**Bos taurus FHL3, Four and a half LIM domains protein 3**

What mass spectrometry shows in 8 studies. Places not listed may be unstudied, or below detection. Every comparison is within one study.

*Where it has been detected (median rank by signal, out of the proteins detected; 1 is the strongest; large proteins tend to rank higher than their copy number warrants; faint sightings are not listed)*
* skeletal muscle | no. 170 of 580 (2 studies, 150 to 200)
* granulosa cells | no. 760 of 4100 (1 study)
* longissimus thoracis muscle | no. 320 of 600 (1 study)
* corpus luteum | no. 1100 of 1700 (1 study)
* soft palate epithelial cells (Bos taurus with Foot-and-mouth disease virus) | no. 1500 of 2400 (1 study)
* kidney | no. 3600 of 5200 (1 study)

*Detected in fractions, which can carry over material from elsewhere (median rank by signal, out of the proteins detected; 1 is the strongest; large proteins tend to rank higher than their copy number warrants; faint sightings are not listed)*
* ovarian cortex, decellularized extracellular matrix | no. 260 of 1900 (1 study)
* ovarian medulla, decellularized extracellular matrix | no. 290 of 2200 (1 study)
* oviduct, decellularized extracellular matrix | no. 440 of 2500 (1 study)
* endometrium, decellularized extracellular matrix | no. 580 of 1900 (1 study)

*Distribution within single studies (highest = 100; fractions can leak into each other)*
* ovarian medulla decellularized extracellular matrix 100, ovarian cortex decellularized extracellular matrix 83, oviduct decellularized extracellular matrix 49, endometrium decellularized extracellular matrix 31